Title: H671_1g1151 (Regulator of nonsense transcripts 1) in Cricetulus griseus

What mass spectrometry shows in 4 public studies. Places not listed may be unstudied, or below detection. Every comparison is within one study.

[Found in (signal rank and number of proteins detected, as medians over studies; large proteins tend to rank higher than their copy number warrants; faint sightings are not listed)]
V79 cells	#340 of 2200 (1 study)
CHO cells	#300 of 1100 (1 study)
CHO-K1 cells	#390 of 820 (2 studies, 320 to 470)

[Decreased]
concentrated feed (hyperosmolality) vs control medium addition, day 6 [CHO DP-12 cells in fed-batch suspension culture, day 6]: 1.5-fold (n=4)
concentrated feed (hyperosmolality) vs control medium addition, day 8 [CHO DP-12 cells in fed-batch suspension culture, day 8]: 2-fold (n=4)